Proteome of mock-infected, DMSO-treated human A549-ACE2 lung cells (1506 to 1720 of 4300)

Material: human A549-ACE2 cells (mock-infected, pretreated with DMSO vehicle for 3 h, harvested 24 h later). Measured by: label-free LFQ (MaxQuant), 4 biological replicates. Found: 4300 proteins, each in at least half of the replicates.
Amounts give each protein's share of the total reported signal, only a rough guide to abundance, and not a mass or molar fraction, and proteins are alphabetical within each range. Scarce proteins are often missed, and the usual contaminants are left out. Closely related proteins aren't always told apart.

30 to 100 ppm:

| gene name | accession |
| --- | --- |
| ABCB6 | Q9NP58 |
| ABCC2 | Q92887 |
| ABCC3 | O15438 |
| ABCD3 | P28288 |
| ACADSB | P45954 |
| ADAM10 | O14672 |
| ADAM9 | Q13443 |
| ADNP | Q9H2P0 |
| AGFG2 | O95081 |
| AHCYL1 | O43865 |
| ANXA10 | Q9UJ72 |
| AP1G1 | O43747 |
| AP2A2 | O94973 |
| ARHGEF1 | Q92888 |
| ATP1B3 | P54709 |
| AUP1 | Q9Y679 |
| B2M | P61769 |
| BRIX1 | Q8TDN6 |
| C11orf98 | E9PRG8 |
| CA2 | P00918 |
| CARHSP1 | Q9Y2V2 |
| CDC27 | P30260 |
| CDC73 | Q6P1J9 |
| CEBPZ | Q03701 |
| CELF1 | Q92879 |
| CHMP1B | Q7LBR1 |
| CHMP2A | O43633 |
| CLASP2 | O75122 |
| CLTB | P09497 |
| COX17 | Q14061 |
| COX7A2 | P14406 |
| CPNE1 | Q99829 |
| CPPED1 | Q9BRF8 |
| CPSF7 | Q8N684 |
| CRTAP | O75718 |
| CTNNB1 | P35222 |
| CYCS | P99999 |
| CYP51A1 | Q16850 |
| CZIB | Q9NWV4 |
| DDRGK1 | Q96HY6 |
| DDX41 | Q9UJV9 |
| DDX56 | Q9NY93 |
| DENND4C | Q5VZ89 |
| DENR | O43583 |
| DHFR | P00374 |
| DIABLO | Q9NR28 |
| DKC1 | O60832 |
| DNAJB11 | Q9UBS4 |
| DNAJC2 | Q99543 |
| DPY30 | Q9C005 |
| DTD1 | Q8TEA8 |
| EDC4 | Q6P2E9 |
| EFL1 | Q7Z2Z2 |
| EGLN1 | Q9GZT9 |
| EHBP1 | Q8NDI1 |
| ELAC2 | Q9BQ52 |
| ELP1 | O95163 |
| EMC1 | Q8N766 |
| ERLIN1 | O75477 |
| ESYT2 | A0FGR8 |
| ETHE1 | O95571 |
| EXOC7 | Q9UPT5 |
| FAM50A | Q14320 |
| FECH | P22830 |
| FKBP2 | P26885 |
| FKBP3 | Q00688 |
| FXR1 | P51114 |
| GALK1 | P51570 |
| GATD3 | P0DPI2 |
| GIPC1 | O14908 |
| GNAI3 | P08754 |
| GNPDA1 | P46926 |
| GNPNAT1 | Q96EK6 |
| GOLGA3 | Q08378 |
| GORASP2 | Q9H8Y8 |
| GPHN | Q9NQX3 |
| GRB2 | P62993 |
| GRWD1 | Q9BQ67 |
| HAGH | Q16775 |
| HDAC2 | Q92769 |
| HDGFL2 | Q7Z4V5 |
| HDHD5 | Q9BXW7 |
| HMGB2 | P26583 |
| HMGN1 | P05114 |
| HPCAL1/HPCA | P37235 |
| HSPA4L | O95757 |
| IDH3G | P51553 |
| IK | Q13123 |
| ILK | Q13418 |
| IRF2BP2 | Q7Z5L9 |
| ITGB4 | P16144 |
| ITPR3 | Q14573 |
| KIF11 | P52732 |
| KLC2 | Q9H0B6 |
| LANCL1 | O43813 |
| LMAN1 | P49257 |
| LRBA | P50851 |
| LRPAP1 | P30533 |
| LUC7L3 | O95232 |
| M6PR | P20645 |
| MACROH2A2 | Q9P0M6 |
| MLPH | Q9BV36 |
| MRPL14 | Q6P1L8 |
| MRPL15 | Q9P015 |
| MRPL19 | P49406 |
| MRPL37 | Q9BZE1 |
| MRPL49 | Q13405 |
| MTHFD1L | Q6UB35 |
| MYDGF | Q969H8 |
| MYEF2 | Q9P2K5 |
| MYG1 | Q9HB07 |
| MYH10 | P35580 |
| NAA10 | P41227 |
| NAE1 | Q13564 |
| NCAPG | Q9BPX3 |
| NCLN | Q969V3 |
| NDUFA2 | O43678 |
| NENF | Q9UMX5 |
| NHLRC2 | Q8NBF2 |
| NIPSNAP1 | Q9BPW8 |
| NIPSNAP2 | O75323 |
| NR3C1 | P04150 |
| NUCB2 | P80303 |
| NUCKS1 | Q9H1E3 |
| NUP107 | P57740 |
| NUP205 | Q92621 |
| NUP50 | Q9UKX7 |
| OCIAD1 | Q9NX40 |
| OGT | O15294 |
| PAFAH1B1 | P43034 |
| PARP4 | Q9UKK3 |
| PCYOX1 | Q9UHG3 |
| PDCD6 | O75340 |
| PDXDC1 | Q6P996 |
| PELP1 | Q8IZL8 |
| PIN1 | Q13526 |
| PIN4 | Q9Y237 |
| PLOD1 | Q02809 |
| PLOD3 | O60568 |
| PLXNB2 | O15031 |
| PMPCA | Q10713 |
| POLDIP2 | Q9Y2S7 |
| POLR2C | P19387 |
| PPIL1 | Q9Y3C6 |
| PRKCA | P17252 |
| PRPSAP1 | Q14558 |
| PSMD10 | O75832 |
| PTCD3 | Q96EY7 |
| PTMS | P20962 |
| PUS1 | Q9Y606 |
| PYCR1 | P32322 |
| QDPR | P09417 |
| RAB1B/RAB1C | Q9H0U4 |
| RAB8A | P61006 |
| RAI14 | Q9P0K7 |
| RALA | P11233 |
| RBM47 | A0AV96 |
| RELA | Q04206 |
| RFC5 | P40937 |
| RO60 | P10155 |
| RPL36AL | Q969Q0 |
| RRAS | P10301 |
| RRP1B | Q14684 |
| RSU1 | Q15404 |
| SAMM50 | Q9Y512 |
| SAP18 | O00422 |
| SCYL1 | Q96KG9 |
| SF3B6 | Q9Y3B4 |
| SH3GL1 | Q99961 |
| SLC25A1 | P53007 |
| SLC38A2 | Q96QD8 |
| SLTM | Q9NWH9 |
| SMCHD1 | A6NHR9 |
| SMU1 | Q2TAY7 |
| SPCS3 | P61009 |
| SRP9 | P49458 |
| SRRM1 | Q8IYB3 |
| STAM | Q92783 |
| STAT3 | P40763 |
| STRBP | Q96SI9 |
| STT3A | P46977 |
| STUB1 | Q9UNE7 |
| STX7 | O15400 |
| SYNE2 | Q8WXH0 |
| SYNPO | Q8N3V7 |
| TACC1 | O75410 |
| TBCD | Q9BTW9 |
| TBRG4 | Q969Z0 |
| TECR | Q9NZ01 |
| THOC2 | Q8NI27 |
| THUMPD1 | Q9NXG2 |
| TIGAR | Q9NQ88 |
| TMX3 | Q96JJ7 |
| TNFAIP2 | Q03169 |
| TOLLIP | Q9H0E2 |
| TOR1AIP2 | Q8NFQ8 |
| TRIM47 | Q96LD4 |
| TRIP12 | Q14669 |
| TRNT1 | Q96Q11 |
| TSG101 | Q99816 |
| TSPAN3 | O60637 |
| TUBA1A/TUBA3D/TUBA3C/… | Q71U36 |
| U2AF1 | Q01081 |
| UBAP2 | Q5T6F2 |
| UBE2Z | Q9H832 |
| UGT1A6 | P19224 |
| UQCRB | P14927 |
| UTP14A | Q9BVJ6 |
| VPS52 | Q8N1B4 |
| WASHC2C | Q9Y4E1 |
| XPNPEP1 | Q9NQW7 |
| YAP1 | P46937 |
| YME1L1 | Q96TA2 |
| ZC3H15 | Q8WU90 |
| ZNF638 | Q14966 |